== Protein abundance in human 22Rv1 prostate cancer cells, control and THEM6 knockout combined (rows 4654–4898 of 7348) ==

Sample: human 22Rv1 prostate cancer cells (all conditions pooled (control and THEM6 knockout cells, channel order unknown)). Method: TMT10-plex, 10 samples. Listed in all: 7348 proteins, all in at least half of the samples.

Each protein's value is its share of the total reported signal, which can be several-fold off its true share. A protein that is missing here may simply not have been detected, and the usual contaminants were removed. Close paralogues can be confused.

rank,gene_name,accession,protein_name,abundance (ppm)
4654,SIRT2,Q8IXJ6,NAD-dependent protein deacetylase sirtuin-2,16
4655,ACTR6,Q9GZN1,Actin-related protein 6,16
4656,PWWP2A,Q96N64,PWWP domain-containing protein 2A,16
4657,SNAPC1,Q16533,snRNA-activating protein complex subunit 1,16
4658,HABP4,Q5JVS0,Intracellular hyaluronan-binding protein 4,16
4659,GGT1/GGT2P/GGT3P,P19440,Glutathione hydrolase 1 proenzyme,16
4660,MRPL35,Q9NZE8,Large ribosomal subunit protein bL35m,16
4661,JMY,Q8N9B5,Junction-mediating and -regulatory protein,16
4662,TTC39A,Q5SRH9,Tetratricopeptide repeat protein 39A,16
4663,AAGAB,Q6PD74,Alpha- and gamma-adaptin-binding protein p34,16
4664,TPRKB,Q9Y3C4,EKC/KEOPS complex subunit TPRKB,16
4665,CIAO3,Q9H6Q4,Cytosolic iron-sulfur assembly component 3,16
4666,ARRDC1,Q8N5I2,Arrestin domain-containing protein 1,16
4667,PPP3CC,P48454,Serine/threonine-protein phosphatase 2B catalytic subunit gamma isoform,16
4668,FADD,Q13158,FAS-associated death domain protein,16
4669,NDUFAF7,Q7L592,"Protein arginine methyltransferase NDUFAF7, mitochondrial",16
4670,RNF181,Q9P0P0,E3 ubiquitin-protein ligase RNF181,16
4671,FAM83D,Q9H4H8,Protein FAM83D,16
4672,YPEL5,P62699,Protein yippee-like 5,16
4673,SQLE,Q14534,Squalene monooxygenase,16
4674,OBI1,Q5W0B1,ORC ubiquitin ligase 1,16
4675,CACTIN,Q8WUQ7,Splicing factor Cactin,16
4676,FTL,P02792,Ferritin light chain,16
4677,NPC1,O15118,NPC intracellular cholesterol transporter 1,16
4678,YIF1B,Q5BJH7,Protein YIF1B,16
4679,SHCBP1,Q8NEM2,SHC SH2 domain-binding protein 1,16
4680,XXYLT1,Q8NBI6,Xyloside xylosyltransferase 1,16
4681,TRIM65,Q6PJ69,E3 ubiquitin-protein ligase TRIM65,16
4682,WWP2,O00308,NEDD4-like E3 ubiquitin-protein ligase WWP2,16
4683,GABARAP,O95166,Gamma-aminobutyric acid receptor-associated protein,16
4684,IBA57,Q5T440,"Iron-sulfur cluster assembly factor IBA57, mitochondrial",16
4685,CAPN2,P17655,Calpain-2 catalytic subunit,16
4686,FAIM,Q9NVQ4,Fas apoptotic inhibitory molecule 1,16
4687,NMNAT1,Q9HAN9,Nicotinamide/nicotinic acid mononucleotide adenylyltransferase 1,16
4688,BTN2A1,Q7KYR7,Butyrophilin subfamily 2 member A1,16
4689,BIRC5,O15392,Baculoviral IAP repeat-containing protein 5,16
4690,CPNE4,Q96A23,Copine-4,16
4691,LONP2,Q86WA8,"Lon protease homolog 2, peroxisomal",16
4692,AIG1,Q9NVV5,Androgen-induced gene 1 protein,16
4693,ZMYND11,Q15326,Zinc finger MYND domain-containing protein 11,16
4694,FIRRM,Q9NSG2,FIGNL1-interacting regulator of recombination and mitosis,16
4695,NECTIN1,Q15223,Nectin-1,16
4696,HDAC3,O15379,Histone deacetylase 3,16
4697,HSF1,Q00613,Heat shock factor protein 1,16
4698,TMEM184C,Q9NVA4,Transmembrane protein 184C,16
4699,ZCCHC7,Q8N3Z6,Zinc finger CCHC domain-containing protein 7,16
4700,THEM6,Q8WUY1,Protein THEM6,16
4701,POLR3H,Q9Y535,DNA-directed RNA polymerase III subunit RPC8,16
4702,CYTH3,O43739,Cytohesin-3,16
4703,CKAP2L,Q8IYA6,Cytoskeleton-associated protein 2-like,15
4704,RAB3A,P20336,Ras-related protein Rab-3A,15
4705,STK32C,Q86UX6,Serine/threonine-protein kinase 32C,15
4706,LAMB2,P55268,Laminin subunit beta-2,15
4707,USP16,Q9Y5T5,Ubiquitin carboxyl-terminal hydrolase 16,15
4708,ALAS1,P13196,"5-aminolevulinate synthase, non-specific, mitochondrial",15
4709,BRWD1,Q9NSI6,Bromodomain and WD repeat-containing protein 1,15
4710,COMP,P49747,Cartilage oligomeric matrix protein,15
4711,CAB39L,Q9H9S4,Calcium-binding protein 39-like,15
4712,MAST2,Q6P0Q8,Microtubule-associated serine/threonine-protein kinase 2,15
4713,TSC22D2,O75157,TSC22 domain family protein 2,15
4714,EMC4,Q5J8M3,ER membrane protein complex subunit 4,15
4715,GNAI3,P08754,Guanine nucleotide-binding protein G(i) subunit alpha-3,15
4716,BECN1,Q14457,Beclin-1,15
4717,RBAK,Q9NYW8,RB-associated KRAB zinc finger protein,15
4718,CCDC149,Q6ZUS6,Coiled-coil domain-containing protein 149,15
4719,DCTN5,Q9BTE1,Dynactin subunit 5,15
4720,SRGAP1,Q7Z6B7,SLIT-ROBO Rho GTPase-activating protein 1,15
4721,OGFOD3,Q6PK18,2-oxoglutarate and iron-dependent oxygenase domain-containing protein 3,15
4722,ITCH,Q96J02,E3 ubiquitin-protein ligase Itchy homolog,15
4723,BCLAF1,Q9NYF8,Bcl-2-associated transcription factor 1,15
4724,CRCP,O75575,DNA-directed RNA polymerase III subunit RPC9,15
4725,ESCO1,Q5FWF5,N-acetyltransferase ESCO1,15
4726,LDLR,P01130,Low-density lipoprotein receptor,15
4727,PALLD,Q8WX93,Palladin,15
4728,TTC31,Q49AM3,Tetratricopeptide repeat protein 31,15
4729,SCAMP3,O14828,Secretory carrier-associated membrane protein 3,15
4730,PRKAB1,Q9Y478,5'-AMP-activated protein kinase subunit beta-1,15
4731,LPIN3,Q9BQK8,Phosphatidate phosphatase LPIN3,15
4732,GID8,Q9NWU2,Glucose-induced degradation protein 8 homolog,15
4733,TACO1,Q9BSH4,Translational activator of cytochrome c oxidase 1,15
4734,LYPLA2,O95372,Acyl-protein thioesterase 2,15
4735,GRB7,Q14451,Growth factor receptor-bound protein 7,15
4736,PPP6R2,O75170,Serine/threonine-protein phosphatase 6 regulatory subunit 2,15
4737,USP11,P51784,Ubiquitin carboxyl-terminal hydrolase 11,15
4738,VEZF1,Q14119,Vascular endothelial zinc finger 1,15
4739,ZNFX1,Q9P2E3,NFX1-type zinc finger-containing protein 1,15
4740,SELENOO,Q9BVL4,"Protein adenylyltransferase SelO, mitochondrial",15
4741,UBE4A,Q14139,Ubiquitin conjugation factor E4 A,15
4742,TAF6L,Q9Y6J9,TAF6-like RNA polymerase II p300/CBP-associated factor-associated factor 65 kDa subunit 6L,15
4743,HBP1,O60381,HMG box-containing protein 1,15
4744,STX10,O60499,Syntaxin-10,15
4745,PCDHB2/PCDHB3,Q9Y5E7,Protocadherin beta-2,15
4746,ACSF2,Q96CM8,"Medium-chain acyl-CoA ligase ACSF2, mitochondrial",15
4747,CTAG2,O75638,Cancer/testis antigen 2,15
4748,CTU2,Q2VPK5,Cytoplasmic tRNA 2-thiolation protein 2,15
4749,ZBTB41,Q5SVQ8,Zinc finger and BTB domain-containing protein 41,15
4750,ALKBH4,Q9NXW9,Alpha-ketoglutarate-dependent dioxygenase alkB homolog 4,15
4751,SRCIN1,Q9C0H9,SRC kinase signaling inhibitor 1,15
4752,PLEKHA7,Q6IQ23,Pleckstrin homology domain-containing family A member 7,15
4753,TRAF3IP1,Q8TDR0,TRAF3-interacting protein 1,15
4754,SCFD2,Q8WU76,Sec1 family domain-containing protein 2,15
4755,PHF12,Q96QT6,PHD finger protein 12,15
4756,USP9Y,O00507,Ubiquitin carboxyl-terminal hydrolase 9Y,15
4757,NFX1,Q12986,Transcriptional repressor NF-X1,15
4758,RABEPK,Q7Z6M1,Rab9 effector protein with kelch motifs,15
4759,NPEPL1,Q8NDH3,Probable aminopeptidase NPEPL1,15
4760,CDC16,Q13042,Cell division cycle protein 16 homolog,15
4761,TOLLIP,Q9H0E2,Toll-interacting protein,15
4762,STRIP1,Q5VSL9,Striatin-interacting protein 1,15
4763,KHNYN,O15037,Protein KHNYN,15
4764,TP53I11,O14683,Tumor protein p53-inducible protein 11,15
4765,PKP4,Q99569,Plakophilin-4,15
4766,TYSND1,Q2T9J0,Peroxisomal leader peptide-processing protease,15
4767,CPPED1,Q9BRF8,Serine/threonine-protein phosphatase CPPED1,15
4768,ARHGAP18,Q8N392,Rho GTPase-activating protein 18,15
4769,SIRT3,Q9NTG7,"NAD-dependent protein deacetylase sirtuin-3, mitochondrial",15
4770,SFXN5,Q8TD22,Sideroflexin-5,15
4771,DNMT1,P26358,DNA (cytosine-5)-methyltransferase 1,15
4772,CEP135,Q66GS9,Centrosomal protein of 135 kDa,15
4773,TGFBI,Q15582,Transforming growth factor-beta-induced protein ig-h3,15
4774,THAP4,Q8WY91,Peroxynitrite isomerase THAP4,15
4775,CTNNAL1,Q9UBT7,Alpha-catulin,15
4776,PPP3CB,P16298,Serine/threonine-protein phosphatase 2B catalytic subunit beta isoform,15
4777,PIAS4,Q8N2W9,E3 SUMO-protein ligase PIAS4,15
4778,CHRAC1,Q9NRG0,Chromatin accessibility complex protein 1,15
4779,DLL1,O00548,Delta-like protein 1,15
4780,FAM234A,Q9H0X4,Protein FAM234A,15
4781,COQ4,Q9Y3A0,"Ubiquinone biosynthesis protein COQ4 homolog, mitochondrial",15
4782,INO80B,Q9C086,INO80 complex subunit B,15
4783,COMMD2,Q86X83,COMM domain-containing protein 2,15
4784,ZC3H3,Q8IXZ2,Zinc finger CCCH domain-containing protein 3,15
4785,DFFA,O00273,DNA fragmentation factor subunit alpha,15
4786,TFAP4,Q01664,Transcription factor AP-4,15
4787,GMIP,Q9P107,GEM-interacting protein,15
4788,EXOSC3,Q9NQT5,Exosome complex component RRP40,15
4789,SLC35A1,P78382,CMP-sialic acid transporter,15
4790,ERGIC2,Q96RQ1,Endoplasmic reticulum-Golgi intermediate compartment protein 2,15
4791,R3HCC1L,Q7Z5L2,Coiled-coil domain-containing protein R3HCC1L,15
4792,LAMTOR4,Q0VGL1,Ragulator complex protein LAMTOR4,15
4793,NEBL,O76041,Nebulette,15
4794,CLK1,P49759,Dual specificity protein kinase CLK1,15
4795,DDX42,Q86XP3,ATP-dependent RNA helicase DDX42,15
4796,UBQLN2,Q9UHD9,Ubiquilin-2,15
4797,TOM1,O60784,Target of Myb1 membrane trafficking protein,15
4798,FAT1,Q14517,Protocadherin Fat 1,15
4799,TADA1,Q96BN2,Transcriptional adapter 1,15
4800,IFT122,Q9HBG6,Intraflagellar transport protein 122 homolog,15
4801,RP2,O75695,Protein XRP2,15
4802,PJA2,O43164,E3 ubiquitin-protein ligase Praja-2,15
4803,YBX3,P16989,Y-box-binding protein 3,15
4804,CELSR1,Q9NYQ6,Cadherin EGF LAG seven-pass G-type receptor 1,15
4805,TMEM68,Q96MH6,DGAT1/2-independent enzyme synthesizing storage lipids,15
4806,PPP4R3B,Q5MIZ7,Serine/threonine-protein phosphatase 4 regulatory subunit 3B,15
4807,ST3GAL1,Q11201,"CMP-N-acetylneuraminate-beta-galactosamide-alpha-2,3-sialyltransferase 1",14
4808,SLC30A6,Q6NXT4,Zinc transporter 6,14
4809,MGAT4B,Q9UQ53,"Alpha-1,3-mannosyl-glycoprotein 4-beta-N-acetylglucosaminyltransferase B",14
4810,SOS1,Q07889,Son of sevenless homolog 1,14
4811,WDR89,Q96FK6,WD repeat-containing protein 89,14
4812,TNRC6B,Q9UPQ9,Trinucleotide repeat-containing gene 6B protein,14
4813,SNRNP27,Q8WVK2,U4/U6.U5 small nuclear ribonucleoprotein 27 kDa protein,14
4814,PAAT,Q9H8K7,ATPase PAAT,14
4815,OSGEP,Q9NPF4,tRNA N6-adenosine threonylcarbamoyltransferase,14
4816,STX6,O43752,Syntaxin-6,14
4817,CCM2,Q9BSQ5,Cerebral cavernous malformations 2 protein,14
4818,ATP11C,Q8NB49,Phospholipid-transporting ATPase IG,14
4819,MFSD1,Q9H3U5,Lysosomal dipeptide transporter MFSD1,14
4820,TRIM5,Q9C035,Tripartite motif-containing protein 5,14
4821,PI4K2A,Q9BTU6,Phosphatidylinositol 4-kinase type 2-alpha,14
4822,TAF9,Q16594,Transcription initiation factor TFIID subunit 9,14
4823,RAF1,P04049,RAF proto-oncogene serine/threonine-protein kinase,14
4824,GPBP1L1,Q9HC44,Vasculin-like protein 1,14
4825,OGFOD1,Q8N543,Prolyl 3-hydroxylase OGFOD1,14
4826,S100A9,P06702,Protein S100-A9,14
4827,PDS5B,Q9NTI5,Sister chromatid cohesion protein PDS5 homolog B,14
4828,DBNDD1,Q9H9R9,Dysbindin domain-containing protein 1,14
4829,TMEM230,Q96A57,Transmembrane protein 230,14
4830,SH3D19,Q5HYK7,SH3 domain-containing protein 19,14
4831,SARAF,Q96BY9,Store-operated calcium entry-associated regulatory factor,14
4832,CD63/ZNF710,P08962,CD63 antigen,14
4833,GIGYF1,O75420,GRB10-interacting GYF protein 1,14
4834,STK38L,Q9Y2H1,Serine/threonine-protein kinase 38-like,14
4835,NUBP2,Q9Y5Y2,Cytosolic Fe-S cluster assembly factor NUBP2,14
4836,AURKA,O14965,Aurora kinase A,14
4837,TMEM131,Q92545,Transmembrane protein 131,14
4838,NAAA,Q02083,N-acylethanolamine-hydrolyzing acid amidase,14
4839,PRMT7,Q9NVM4,Protein arginine N-methyltransferase 7,14
4840,GPRASP2,Q96D09,G-protein coupled receptor-associated sorting protein 2,14
4841,KANSL1,Q7Z3B3,KAT8 regulatory NSL complex subunit 1,14
4842,SF1,Q15637,Splicing factor 1,14
4843,SGF29,Q96ES7,SAGA-associated factor 29,14
4844,WDFY1,Q8IWB7,WD repeat and FYVE domain-containing protein 1,14
4845,ITFG1,Q8TB96,T-cell immunomodulatory protein,14
4846,ABCC5,O15440,ATP-binding cassette sub-family C member 5,14
4847,PNKD,Q8N490,Probable thioesterase PNKD,14
4848,MOSPD2,Q8NHP6,Motile sperm domain-containing protein 2,14
4849,CRELD1,Q96HD1,Protein disulfide isomerase CRELD1,14
4850,PARVB,Q9HBI1,Beta-parvin,14
4851,PPP1R16A,Q96I34,Protein phosphatase 1 regulatory subunit 16A,14
4852,OSGEPL1,Q9H4B0,"tRNA N6-adenosine threonylcarbamoyltransferase, mitochondrial",14
4853,CDK6,Q00534,Cyclin-dependent kinase 6,14
4854,LAMTOR5,O43504,Ragulator complex protein LAMTOR5,14
4855,PLEKHH3,Q7Z736,Pleckstrin homology domain-containing family H member 3,14
4856,CCS,O14618,Copper chaperone for superoxide dismutase,14
4857,CHIA,Q9BZP6,Acidic mammalian chitinase,14
4858,RASA2,Q15283,Ras GTPase-activating protein 2,14
4859,CPTP,Q5TA50,Ceramide-1-phosphate transfer protein,14
4860,PAN3,Q58A45,PAN2-PAN3 deadenylation complex subunit PAN3,14
4861,NDRG2,Q9UN36,Protein NDRG2,14
4862,CIAO1,O76071,Probable cytosolic iron-sulfur protein assembly protein CIAO1,14
4863,UBR1,Q8IWV7,E3 ubiquitin-protein ligase UBR1,14
4864,TTC7A,Q9ULT0,Tetratricopeptide repeat protein 7A,14
4865,TRAFD1,O14545,TRAF-type zinc finger domain-containing protein 1,14
4866,CWF19L2,Q2TBE0,CWF19-like protein 2,14
4867,LMBRD1,Q9NUN5,Lysosomal cobalamin transport escort protein LMBD1,14
4868,DRAP1,Q14919,Dr1-associated corepressor,14
4869,MRPL32,Q9BYC8,Large ribosomal subunit protein bL32m,14
4870,RAVER2,Q9HCJ3,Ribonucleoprotein PTB-binding 2,14
4871,RBM45,Q8IUH3,RNA-binding protein 45,14
4872,RAB4B,P61018,Ras-related protein Rab-4B,14
4873,BAHD1,Q8TBE0,Bromo adjacent homology domain-containing 1 protein,14
4874,CENPS,Q8N2Z9,Centromere protein S,14
4875,GTPBP3,Q969Y2,"5-taurinomethyluridine-[tRNA] synthase subunit GTPB3, mitochondrial",14
4876,RNF25,Q96BH1,E3 ubiquitin-protein ligase RNF25,14
4877,DOCK9,Q9BZ29,Dedicator of cytokinesis protein 9,14
4878,MAP1A,P78559,Microtubule-associated protein 1A,14
4879,C1orf43,Q9BWL3,Protein C1orf43,14
4880,CD59,P13987,CD59 glycoprotein,14
4881,APOOL,Q6UXV4,MICOS complex subunit MIC27,14
4882,ERCC4,Q92889,DNA repair endonuclease XPF,14
4883,ETV3,P41162,ETS translocation variant 3,14
4884,ZNF316,A6NFI3,Zinc finger protein 316,14
4885,CDC20,Q12834,Cell division cycle protein 20 homolog,14
4886,MTFR1,Q15390,Mitochondrial fission regulator 1,14
4887,ITSN1,Q15811,Intersectin-1,14
4888,PTCD1,O75127,"Pentatricopeptide repeat-containing protein 1, mitochondrial",14
4889,CPSF4,O95639,Cleavage and polyadenylation specificity factor subunit 4,14
4890,DCAF11,Q8TEB1,DDB1- and CUL4-associated factor 11,14
4891,SPC25,Q9HBM1,Kinetochore protein Spc25,14
4892,ACOX3,O15254,Peroxisomal acyl-coenzyme A oxidase 3,14
4893,MAEA,Q7L5Y9,E3 ubiquitin-protein transferase MAEA,14
4894,GTPBP8,Q8N3Z3,GTP-binding protein 8,14
4895,PCDHAC2,Q9Y5I4,Protocadherin alpha-C2,14
4896,CSNK1E,P49674,Casein kinase I isoform epsilon,14
4897,TMEM120A,Q9BXJ8,Transmembrane protein 120A,14
4898,HOMER3,Q9NSC5,Homer protein homolog 3,14